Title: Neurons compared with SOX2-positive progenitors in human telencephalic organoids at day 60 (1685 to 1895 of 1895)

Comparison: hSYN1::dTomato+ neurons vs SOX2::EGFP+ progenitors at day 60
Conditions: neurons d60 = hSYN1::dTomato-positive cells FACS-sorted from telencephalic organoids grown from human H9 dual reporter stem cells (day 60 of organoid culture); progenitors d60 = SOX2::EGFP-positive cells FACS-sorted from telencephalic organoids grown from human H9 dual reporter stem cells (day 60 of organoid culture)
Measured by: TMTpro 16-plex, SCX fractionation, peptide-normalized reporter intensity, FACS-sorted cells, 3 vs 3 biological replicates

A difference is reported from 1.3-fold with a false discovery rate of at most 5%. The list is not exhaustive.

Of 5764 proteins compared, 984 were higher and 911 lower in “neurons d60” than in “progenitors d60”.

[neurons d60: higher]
gene name,protein id,fold,same direction in
CLPB,Q9H078,1.3×,3/3
SEC23B,Q15437,1.3×,3/3
PDPK1,O15530,1.3×,3/3
TM7SF2,O76062,1.3×,3/3
ENPP4,Q9Y6X5,1.3×,3/3
EPM2AIP1,Q7L775,1.3×,3/3
RABGAP1,Q9Y3P9,1.3×,3/3
ZCCHC17,Q9NP64,1.3×,3/3
CARS1,P49589,1.3×,3/3
ECH1,Q13011,1.3×,3/3
CBLB,Q13191,1.3×,3/3
TRAPPC2B,P0DI82,1.3×,3/3
STK32C,Q86UX6,1.3×,3/3
UQCRQ,O14949,1.3×,3/3
PRKCA,P17252,1.3×,3/3
ARMCX2,Q7L311,1.3×,3/3
HARS2,P49590,1.3×,3/3
PPP1R13B,Q96KQ4,1.3×,3/3
EPS15L1,Q9UBC2,1.3×,3/3
SLC27A4,Q6P1M0,1.3×,3/3
ARPC1A,Q92747,1.3×,3/3
PIK3CA,P42336,1.3×,3/3
KXD1,Q9BQD3,1.3×,3/3
MARK2,Q7KZI7,1.3×,3/3
IDH1,O75874,1.3×,3/3
NDUFA2,O43678,1.3×,3/3
MCFD2,Q8NI22,1.3×,3/3
LPGAT1,Q92604,1.3×,3/3
PHF1,O43189,1.3×,3/3
VPS33B,Q9H267,1.3×,3/3
RABGEF1,Q9UJ41,1.3×,3/3
UQCRB,P14927,1.3×,3/3
NDUFAF2,Q8N183,1.3×,3/3
ARL6IP1,Q15041,1.3×,3/3
CCT5,P48643,1.3×,3/3
EIF3J,O75822,1.3×,3/3
TMEM87A,Q8NBN3,1.3×,3/3
TUFM,P49411,1.3×,3/3
ERLEC1,Q96DZ1,1.3×,3/3
ERP44,Q9BS26,1.3×,3/3
CCT8,P50990,1.3×,3/3
MDH1,P40925,1.3×,3/3
PRKAR2A,P13861,1.3×,3/3
MLF2,Q15773,1.3×,3/3
CLIP1,P30622,1.3×,3/3
SNX4,O95219,1.3×,3/3
TSC22D1,Q15714,1.3×,3/3
URGCP,Q8TCY9,1.3×,3/3
INPP1,P49441,1.3×,3/3
SLC25A5,P05141,1.3×,3/3
TMEM201,Q5SNT2,1.3×,3/3
NT5C2,P49902,1.3×,3/3
ACBD3,Q9H3P7,1.3×,3/3
OCRL,Q01968,1.3×,3/3
TOMM6,Q96B49,1.3×,3/3
CCT2,P78371,1.3×,3/3
DUSP3,P51452,1.3×,3/3
AGPAT4,Q9NRZ5,1.3×,3/3
LCMT1,Q9UIC8,1.3×,3/3
LRP1,Q07954,1.3×,3/3
CYB5B,O43169,1.3×,3/3
SYNE1,Q8NF91,1.3×,3/3
LZIC,Q8WZA0,1.3×,3/3
PPME1,Q9Y570,1.3×,3/3
PPP1R21,Q6ZMI0,1.3×,3/3
SRC,P12931,1.3×,3/3
RPL26L1,Q9UNX3,1.3×,3/3
DYNC1H1,Q14204,1.3×,3/3
FYTTD1,Q96QD9,1.3×,3/3
ANK3,Q12955,1.3×,3/3
HECA,Q9UBI9,1.3×,3/3
VMA12,Q8N511,1.3×,3/3
AFDN,P55196,1.3×,3/3
RALGAPA1,Q6GYQ0,1.3×,3/3
GALC,P54803,1.3×,3/3
EXTL3,O43909,1.3×,3/3
LIMCH1,Q9UPQ0,1.3×,3/3
SCYL2,Q6P3W7,1.3×,3/3
RABEPK,Q7Z6M1,1.3×,3/3
RAB39A,Q14964,1.3×,3/3
CADM3,Q8N126,1.3×,3/3
SECISBP2,Q96T21,1.3×,3/3
MPP2,Q14168,1.3×,3/3
DCTN1,Q14203,1.3×,3/3
TXNDC15,Q96J42,1.3×,3/3
MAN2B2,Q9Y2E5,1.3×,3/3
TTYH3,Q9C0H2,1.3×,3/3
TATDN3,Q17R31,1.3×,3/3
MICAL3,Q7RTP6,1.3×,3/3
YIF1B,Q5BJH7,1.3×,3/3
CCT4,P50991,1.3×,3/3
SETMAR,Q53H47,1.3×,3/3
STT3B,Q8TCJ2,1.3×,3/3
CRYZL1,O95825,1.3×,3/3
TMEM115,Q12893,1.3×,3/3
TRIM36,Q9NQ86,1.3×,3/3
BRSK2,Q8IWQ3,1.3×,3/3
OSBPL8,Q9BZF1,1.3×,3/3
RABEP1,Q15276,1.3×,3/3
PFDN2,Q9UHV9,1.3×,3/3
ARPC3,O15145,1.3×,3/3
RPS6KA5,O75582,1.3×,3/3
SSBP3,Q9BWW4,1.3×,3/3
PLXNA2,O75051,1.3×,3/3
TIMM23,O14925,1.3×,3/3
SSBP1,Q04837,1.3×,3/3
CLTC,Q00610,1.3×,3/3
ARMC10,Q8N2F6,1.3×,3/3
GLG1,Q92896,1.3×,3/3
PIP4K2A,P48426,1.3×,3/3
YBX1,P67809,1.3×,3/3
RAB23,Q9ULC3,1.3×,3/3
VPS29,Q9UBQ0,1.3×,3/3
YWHAQ,P27348,1.3×,3/3
UQCRC1,P31930,1.3×,3/3
DIABLO,Q9NR28,1.3×,3/3
HCCS,P53701,1.3×,3/3
ARMCX3,Q9UH62,1.3×,3/3
LRRC47,Q8N1G4,1.3×,3/3
UQCRFS1,P47985,1.3×,3/3
GOT1,P17174,1.3×,3/3
RBP1,P09455,1.3×,3/3
CSK,P41240,1.3×,3/3
DPYSL5,Q9BPU6,1.3×,3/3
PRRC1,Q96M27,1.3×,3/3
RAB18,Q9NP72,1.3×,3/3
PAFAH1B2,P68402,1.3×,3/3
CLK1,P49759,1.3×,3/3
FDX2,Q6P4F2,1.3×,3/3
RETREG3,Q86VR2,1.3×,3/3
ZFP37,Q9Y6Q3,1.3×,3/3
EXOC6,Q8TAG9,1.3×,3/3
GABARAPL2,P60520,1.3×,3/3
CERS6,Q6ZMG9,1.3×,3/3
DYNLRB1,Q9NP97,1.3×,3/3
MRPS25,P82663,1.3×,3/3
OSTM1,Q86WC4,1.3×,3/3
ATP5ME,P56385,1.3×,3/3
KIF2A,O00139,1.3×,3/3
VARS1,P26640,1.3×,3/3
ME2,P23368,1.3×,3/3
SGTA,O43765,1.3×,3/3

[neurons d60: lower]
gene name,accession,fold,same direction in
GSTK1,Q9Y2Q3,1.3×,3/3
DNMT3A,Q9Y6K1,1.3×,3/3
HMGCL,P35914,1.3×,3/3
MOV10,Q9HCE1,1.3×,3/3
CTH,P32929,1.3×,3/3
SPAG7,O75391,1.3×,3/3
NXN,Q6DKJ4,1.3×,3/3
ALDOA,P04075,1.3×,3/3
ATXN7L3B,Q96GX2,1.3×,3/3
ABHD14B,Q96IU4,1.3×,3/3
RBBP9,O75884,1.3×,3/3
PCYT1A,P49585,1.3×,3/3
HSD17B4,P51659,1.3×,3/3
IFT172,Q9UG01,1.3×,3/3
EZH2,Q15910,1.3×,3/3
CPNE1,Q99829,1.3×,3/3
WWOX,Q9NZC7,1.3×,3/3
HMBOX1,Q6NT76,1.3×,3/3
CFL2,Q9Y281,1.3×,3/3
CTPS2,Q9NRF8,1.3×,3/3
WNK1,Q9H4A3,1.3×,3/3
ACO1,P21399,1.3×,3/3
C1D,Q13901,1.3×,3/3
FAHD2A,Q96GK7,1.3×,3/3
PYGL,P06737,1.3×,3/3
TRMT11,Q7Z4G4,1.3×,3/3
GTPBP4,Q9BZE4,1.3×,3/3
BCCIP,Q9P287,1.3×,3/3
GOLPH3L,Q9H4A5,1.3×,3/3
ZHX2,Q9Y6X8,1.3×,3/3
TXNDC16,Q9P2K2,1.3×,3/3
NIFK,Q9BYG3,1.3×,3/3
FAM120A,Q9NZB2,1.3×,3/3
DENND4C,Q5VZ89,1.3×,3/3
MYBBP1A,Q9BQG0,1.3×,3/3
RANBP1,P43487,1.3×,3/3
CETN2,P41208,1.3×,3/3
DNAJC17,Q9NVM6,1.3×,3/3
ARID2,Q68CP9,1.3×,3/3
NCL,P19338,1.3×,3/3
GNL3,Q9BVP2,1.3×,3/3
TPD52L2,O43399,1.3×,3/3
RRBP1,Q9P2E9,1.3×,3/3
SPINDOC,Q9BUA3,1.3×,3/3
TMOD3,Q9NYL9,1.3×,3/3
DFFA,O00273,1.3×,3/3
FLYWCH2,Q96CP2,1.3×,3/3
PAPOLA,P51003,1.3×,3/3
SMC6,Q96SB8,1.3×,3/3
DNMT3B,Q9UBC3,1.3×,3/3
FTSJ3,Q8IY81,1.3×,3/3
ADSL,P30566,1.3×,3/3
BRAT1,Q6PJG6,1.3×,3/3
MED13,Q9UHV7,1.3×,3/3
ANO10,Q9NW15,1.3×,3/3
PTPN13,Q12923,1.3×,3/3
NOC2L,Q9Y3T9,1.3×,3/3
BRIX1,Q8TDN6,1.3×,3/3
SLU7,O95391,1.3×,3/3
ZNF260,Q3ZCT1,1.3×,3/3
EXOSC8,Q96B26,1.3×,3/3
LYAR,Q9NX58,1.3×,3/3
CANX,P27824,1.3×,3/3
PPP4R3B,Q5MIZ7,1.3×,3/3
ZNF618,Q5T7W0,1.3×,3/3
SHPK,Q9UHJ6,1.3×,3/3
PPP6R3,Q5H9R7,1.3×,3/3
PDCD6IP,Q8WUM4,1.3×,3/3
SAMD1,Q6SPF0,1.3×,3/3